# Maf (Transcription factor Maf) in Mus musculus [P54843]

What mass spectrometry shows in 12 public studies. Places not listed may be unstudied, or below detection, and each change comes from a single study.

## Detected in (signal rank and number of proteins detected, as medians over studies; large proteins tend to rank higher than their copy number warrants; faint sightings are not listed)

- microglia | rank 3500 of 6700 (4 studies, 1700 to 5000)
- bone marrow-derived macrophages | rank 4300 of 6300 (4 studies, 3300 to 5100)
- MIN6 cells | rank 5500 of 8300 (1 study)

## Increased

- CpG vs mock — MutuDC dendritic cell line from mouse — quantified only in CpG (n=3)

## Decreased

- LPS (100 ng/ml, 24 h) vs untrained — macrophages differentiated in culture from mouse Hoxb8 progenitors with M-CSF — 1.7-fold (n=4)
- poly(I:C) (10 µg/ml, 24 h) vs untrained — macrophages differentiated in culture from mouse Hoxb8 progenitors with M-CSF — 2.3-fold (n=4)

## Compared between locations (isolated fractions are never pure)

- kidney vs liver, ZT4 — Mus musculus nuclear extract — 2.2-fold higher (n=3)